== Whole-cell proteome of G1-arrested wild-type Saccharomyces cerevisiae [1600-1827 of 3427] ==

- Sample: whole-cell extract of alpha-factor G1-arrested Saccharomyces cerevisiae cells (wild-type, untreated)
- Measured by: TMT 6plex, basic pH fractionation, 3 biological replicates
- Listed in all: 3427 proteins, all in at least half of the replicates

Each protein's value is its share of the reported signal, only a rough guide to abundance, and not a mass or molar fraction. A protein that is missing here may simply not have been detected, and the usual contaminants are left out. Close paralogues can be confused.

MHP1 (MAP-homologous protein 1): 120 ppm; ALR1 (Magnesium transporter ALR1): 120 ppm; SRP14 (Signal recognition particle subunit SRP14): 120 ppm; TFA2 (Transcription initiation factor IIE subunit beta): 120 ppm; GAL83 (SNF1 protein kinase subunit beta-3): 120 ppm; MRPL16 (Large ribosomal subunit protein uL16m): 120 ppm; EHD3 (Small ribosomal subunit protein mS47): 120 ppm; BUD23 (18S rRNA (guanine(1575)-N(7))-methyltransferase): 120 ppm; STE50 (Protein STE50): 120 ppm; IOC3 (ISWI one complex protein 3): 120 ppm; HXT4 (Low-affinity glucose transporter HXT4): 120 ppm; PCF11 (Protein PCF11): 120 ppm; CMS1 (Protein CMS1): 110 ppm; KRI1 (Protein KRI1): 110 ppm; MLC2 (Myosin light chain 2): 110 ppm; PCL6 (PHO85 cyclin-6): 110 ppm; MTF2 (Mitochondrial translation factor 2): 110 ppm; PMT4 (Dolichyl-phosphate-mannose--protein mannosyltransferase 4): 110 ppm; RSC9 (Chromatin structure-remodeling complex subunit RSC9): 110 ppm; CYC3 (Holocytochrome-c synthase): 110 ppm; KTR6 (Mannosyltransferase KTR6): 110 ppm; FRQ1 (Calcium-binding protein NCS-1): 110 ppm; HEH2 (Inner nuclear membrane protein HEH2): 110 ppm.
RAD51 (DNA repair protein RAD51): 110 ppm; INP53 (Polyphosphatidylinositol phosphatase INP53): 110 ppm; RQC1 (Ribosome quality control complex subunit 1): 110 ppm; HXT3 (Low-affinity glucose transporter HXT3): 110 ppm; PTC7 (Protein phosphatase 2C homolog 7, mitochondrial): 110 ppm; SDH8 (Succinate dehydrogenase assembly factor 4, mitochondrial): 110 ppm; GLG1 (Glycogenin-1): 110 ppm; PTK2 (Serine/threonine-protein kinase PTK2/STK2): 110 ppm; SEC10 (Exocyst complex component SEC10): 110 ppm; LSB1 (LAS seventeen-binding protein 1): 110 ppm; MCD4 (GPI ethanolamine phosphate transferase 1): 110 ppm; ISD11 (Protein ISD11): 110 ppm; UTP5 (U3 small nucleolar RNA-associated protein 5): 110 ppm; BLM10 (Proteasome activator BLM10): 110 ppm; RXT2 (Transcriptional regulatory protein RXT2): 110 ppm; NTH1 (Cytosolic neutral trehalase): 110 ppm; DSS4 (Protein DSS4): 110 ppm; DIS3 (Exosome complex exonuclease DIS3): 110 ppm; RFC3 (Replication factor C subunit 3): 110 ppm; DDP1 (Diphosphoinositol polyphosphate phosphohydrolase DDP1): 110 ppm; CYT2 (Holocytochrome-c1 synthase): 110 ppm; NOC3 (Nucleolar complex-associated protein 3): 110 ppm; AKR1 (Palmitoyltransferase AKR1): 110 ppm.
ZNG1 (Zinc-regulated GTPase metalloprotein activator 1): 110 ppm; ECM38 (Glutathione hydrolase proenzyme): 110 ppm; RPB8 (DNA-directed RNA polymerases I, II, and III subunit RPABC3): 110 ppm; MDR1 (GTPase-activating protein GYP2): 110 ppm; SLK19 (Kinetochore protein SLK19): 110 ppm; SER2 (Phosphoserine phosphatase): 110 ppm; MRP51 (Small ribosomal subunit protein bS1m): 110 ppm; XDJ1 (DnaJ protein homolog XDJ1): 110 ppm; YHR097C (Uncharacterized protein YHR097C): 110 ppm; SGV1 (Serine/threonine-protein kinase BUR1): 110 ppm; TAH11 (Cell division cycle protein CDT1): 110 ppm; PRK1 (Actin-regulating kinase PRK1): 110 ppm; MAK16 (Protein MAK16): 110 ppm; CDC34 (Ubiquitin-conjugating enzyme E2-34 kDa): 110 ppm; INO80 (Chromatin-remodeling ATPase INO80): 110 ppm; AGX1 (Alanine--glyoxylate aminotransferase 1): 110 ppm; HEK2 (Heterogeneous nuclear rnp K-like protein 2): 110 ppm; POL5 (rDNA transcriptional regulator POL5): 110 ppm; RIX1 (Pre-rRNA-processing protein RIX1): 110 ppm; RRP14 (Ribosomal RNA-processing protein 14): 110 ppm; YBL028C (UPF0642 protein YBL028C): 110 ppm; APL2 (AP-1 complex subunit beta-1): 110 ppm; ROD1 (Protein ROD1): 110 ppm.
PTA1 (Pre-tRNA-processing protein PTA1): 110 ppm; ICL2 (Mitochondrial 2-methylisocitrate lyase ICL2): 110 ppm; CNM67 (Chaotic nuclear migration protein 67): 110 ppm; SUR7 (Protein SUR7): 110 ppm; ARD1 (N-terminal acetyltransferase A complex catalytic subunit ARD1): 110 ppm; DCS2 (Inactive diphosphatase DCS2): 110 ppm; RTT103 (Regulator of Ty1 transposition protein 103): 110 ppm; SHQ1 (Protein SHQ1): 110 ppm; SRP21 (Signal recognition particle subunit SRP21): 110 ppm; VPS29 (Vacuolar protein sorting-associated protein 29): 110 ppm; RCF1 (Respiratory supercomplex factor 1, mitochondrial): 100 ppm; TLG1 (t-SNARE affecting a late Golgi compartment protein 1): 100 ppm; MKC7 (Aspartic proteinase MKC7): 100 ppm; SMM1 (tRNA-dihydrouridine(20) synthase [NAD(P)+]): 100 ppm; HSF1 (Heat shock transcription factor): 100 ppm; BIO2 (Biotin synthase, mitochondrial): 100 ppm; YPL107W (UPF0651 protein YPL107W, mitochondrial): 100 ppm; EFR3 (Protein EFR3): 100 ppm; SNX4 (Sorting nexin-4): 100 ppm; SKI8 (Antiviral protein SKI8): 100 ppm; COX2 (Cytochrome c oxidase subunit 2): 100 ppm; DBP6 (ATP-dependent RNA helicase DBP6): 100 ppm; IMD2 (Inosine-5'-monophosphate dehydrogenase 2): 100 ppm.
RPA14 (DNA-directed RNA polymerase I subunit RPA14): 100 ppm; PBN1 (Protein PBN1): 100 ppm; YBR225W (Uncharacterized protein YBR225W): 100 ppm; NOC4 (Nucleolar complex protein 4): 100 ppm; MGM101 (Mitochondrial genome maintenance protein MGM101): 100 ppm; SOP4 (Protein SOP4): 100 ppm; EFM1 (Protein-lysine N-methyltransferase EFM1): 100 ppm; TRL1 (tRNA ligase): 100 ppm; MRPL11 (Large ribosomal subunit protein uL10m): 100 ppm; PRP3 (U4/U6 small nuclear ribonucleoprotein PRP3): 100 ppm; UTH1 (Probable secreted beta-glucosidase UTH1): 100 ppm; XKS1 (Xylulose kinase): 100 ppm; CHS1 (Chitin synthase 1): 100 ppm; LEC1 (PX domain-containing protein LEC1): 100 ppm; POM152 (Nucleoporin POM152): 100 ppm; ATP12 (Protein ATP12, mitochondrial): 100 ppm; NUP170 (Nucleoporin NUP170): 100 ppm; SPC42 (Spindle pole body component SPC42): 100 ppm; COG4 (Conserved oligomeric Golgi complex subunit 4): 100 ppm; FMP52 (Protein FMP52, mitochondrial): 100 ppm; SHG1 (COMPASS component SHG1): 100 ppm; SSH1 (Sec sixty-one protein homolog): 100 ppm; TRM8 (tRNA (guanine-N(7)-)-methyltransferase): 100 ppm.
SMY1 (Kinesin-related protein SMY1): 100 ppm; LCP5 (U3 small nucleolar ribonucleoprotein protein LCP5): 99 ppm; LOC1 (60S ribosomal subunit assembly/export protein LOC1): 99 ppm; PRP5 (Pre-mRNA-processing ATP-dependent RNA helicase PRP5): 99 ppm; PSF1 (DNA replication complex GINS protein PSF1): 99 ppm; HOG1 (Mitogen-activated protein kinase HOG1): 99 ppm; TCD2 (tRNA threonylcarbamoyladenosine dehydratase 2): 98 ppm; RQT4 (RQC trigger complex subunit RQT4): 98 ppm; YIL108W (Putative zinc metalloproteinase YIL108W): 98 ppm; TCD1 (tRNA threonylcarbamoyladenosine dehydratase 1): 98 ppm; YPD1 (Phosphorelay intermediate protein YPD1): 98 ppm; CHO2 (Phosphatidylethanolamine N-methyltransferase): 98 ppm; GPM2 (Phosphoglycerate mutase 2): 98 ppm; ENA1 (Sodium/potassium exporting P-type ATPase 1): 97 ppm; ATP11 (Protein ATP11, mitochondrial): 97 ppm; CST26 (2-acyl-1-lysophosphatidylinositol acyltransferase): 97 ppm; POS5 (NADH kinase POS5, mitochondrial): 97 ppm; BNI5 (Bud neck protein 5): 96 ppm; PRM15 (Phosphoribomutase): 96 ppm; ALG9 (Alpha-1,2-mannosyltransferase ALG9): 96 ppm; NHP6A (Non-histone chromosomal protein 6A): 96 ppm; TAF8 (Transcription initiation factor TFIID subunit 8): 96 ppm; RRP15 (Ribosomal RNA-processing protein 15): 96 ppm.
ADD66 (Proteasome assembly chaperone 2): 96 ppm; VAC14 (Vacuole morphology and inheritance protein 14): 95 ppm; UTP4 (U3 small nucleolar RNA-associated protein 4): 95 ppm; RRP8 (25S rRNA (adenine(645)-N(1))-methyltransferase): 95 ppm; UBC8 (Ubiquitin-conjugating enzyme E2-24 kDa): 95 ppm; MRL1 (Mannose 6-phosphate receptor-like protein 1): 95 ppm; RAM2 (Protein farnesyltransferase/geranylgeranyltransferase type-1 subunit alpha): 95 ppm; NHA1 (Na(+)/H(+) antiporter): 95 ppm; CTR9 (RNA polymerase-associated protein CTR9): 94 ppm; GPI16 (GPI transamidase component GPI16): 94 ppm; PHA2 (Probable prephenate dehydratase): 94 ppm; MRPL35 (Large ribosomal subunit protein mL38): 94 ppm; PET123 (Small ribosomal subunit protein mS26): 94 ppm; VPS17 (Vacuolar protein sorting-associated protein 17): 94 ppm; HPR1 (THO complex subunit HPR1): 94 ppm; CDC28 (Cyclin-dependent kinase 1): 94 ppm; PBY1 (Probable tubulin--tyrosine ligase PBY1): 94 ppm; AVT1 (Vacuolar amino acid transporter 1): 94 ppm; NNT1 (Protein N-terminal and lysine N-methyltransferase EFM7): 94 ppm; PSH1 (RING finger protein PSH1): 93 ppm; GRX5 (Monothiol glutaredoxin-5, mitochondrial): 93 ppm; GCN3 (Translation initiation factor eIF2B subunit alpha): 93 ppm; PEX5 (Peroxisomal targeting signal receptor): 93 ppm.
KTI12 (Protein KTI12): 93 ppm; SGN1 (RNA-binding protein SGN1): 93 ppm; PRM1 (Plasma membrane fusion protein PRM1): 93 ppm; MRPS28 (Small ribosomal subunit protein uS15m): 93 ppm; NUT1 (Mediator of RNA polymerase II transcription subunit 5): 93 ppm; BDH1 ((R,R)-butanediol dehydrogenase): 92 ppm; SPE2 (S-adenosylmethionine decarboxylase proenzyme): 92 ppm; BRR2 (Pre-mRNA-splicing helicase BRR2): 92 ppm; GET4 (Golgi to ER traffic protein 4): 92 ppm; YMR090W (UPF0659 protein YMR090W): 92 ppm; RRP46 (Exosome complex component RRP46): 92 ppm; GRX6 (Monothiol glutaredoxin-6): 92 ppm; AIM6 (Altered inheritance of mitochondria protein 6): 91 ppm; GTF1 (Glutamyl-tRNA(Gln) amidotransferase subunit F, mitochondrial): 91 ppm; YBL055C (Deoxyribonuclease Tat-D): 91 ppm; PHO11 (Acid phosphatase PHO11): 91 ppm; APL6 (AP-3 complex subunit beta): 91 ppm; RAI1 (Decapping nuclease RAI1): 91 ppm; TAF11 (Transcription initiation factor TFIID subunit 11): 91 ppm; NFS1 (Cysteine desulfurase, mitochondrial): 91 ppm; RKR1 (E3 ubiquitin-protein ligase listerin): 91 ppm; CMK1 (Calcium/calmodulin-dependent protein kinase I): 91 ppm; DPL1 (Sphingosine-1-phosphate lyase): 91 ppm.
SVL3 (Styryl dye vacuolar localization protein 3): 91 ppm; PHO81 (Phosphate system positive regulatory protein PHO81): 91 ppm; PFK26 (6-phosphofructo-2-kinase 1): 91 ppm; COA6 (Cytochrome c oxidase assembly factor 6): 91 ppm; CDC31 (Cell division control protein 31): 91 ppm; SFT1 (Protein transport protein SFT1): 91 ppm; PHO86 (Inorganic phosphate transporter PHO86): 90 ppm; TRM732 (tRNA (32-2'-O)-methyltransferase regulator TRM732): 90 ppm; HAT1 (Histone acetyltransferase type B catalytic subunit): 90 ppm; RSM7 (Small ribosomal subunit protein uS7m): 90 ppm; PAM17 (Presequence translocated-associated motor subunit PAM17, mitochondrial): 90 ppm; LRP1 (Exosome complex protein LRP1): 89 ppm; GPA2 (Guanine nucleotide-binding protein alpha-2 subunit): 89 ppm; PKC1 (Protein kinase C-like 1): 89 ppm; YPS7 (Aspartic proteinase yapsin-7): 89 ppm; PTM1 (Membrane protein PTM1): 89 ppm; COG1 (Conserved oligomeric Golgi complex subunit 1): 89 ppm; BNA6 (Nicotinate-nucleotide pyrophosphorylase [carboxylating]): 89 ppm; BRF1 (Transcription factor IIIB 70 kDa subunit): 89 ppm; PEX14 (Peroxisomal membrane protein PEX14): 88 ppm; ICP55 (Intermediate cleaving peptidase 55): 88 ppm; FPK1 (Flippase kinase 1): 88 ppm; CTS1 (Endochitinase): 88 ppm.
YRB2 (Ran-specific GTPase-activating protein 2): 88 ppm; BUL1 (Ubiquitin ligase-binding protein BUL1): 88 ppm; SOG2 (Leucine-rich repeat-containing protein SOG2): 88 ppm; SKY1 (Serine/threonine-protein kinase SKY1): 87 ppm; ISN1 (IMP-specific 5'-nucleotidase 1): 87 ppm; FYV8 (Protein FYV8): 87 ppm; PDX3 (Pyridoxamine 5'-phosphate oxidase): 87 ppm; UTP25 (U3 small nucleolar RNA-associated protein 25): 87 ppm; VPS45 (Vacuolar protein sorting-associated protein 45): 87 ppm; NOP16 (Nucleolar protein 16): 86 ppm; ERO1 (Endoplasmic oxidoreductin-1): 86 ppm; SFB2 (SED5-binding protein 2): 86 ppm; RER1 (Protein RER1): 86 ppm; ECM16 (Probable ATP-dependent RNA helicase DHR1): 86 ppm; PPH3 (Serine/threonine-protein phosphatase 4 catalytic subunit): 86 ppm; NOB1 (20S-pre-rRNA D-site endonuclease NOB1): 86 ppm; HHO1 (Histone H1): 86 ppm; DEG1 (tRNA pseudouridine(38/39) synthase): 86 ppm; DOT5 (Peroxiredoxin DOT5): 86 ppm; ATP18 (ATP synthase subunit J, mitochondrial): 86 ppm; MRPS8 (Small ribosomal subunit protein uS8m): 86 ppm.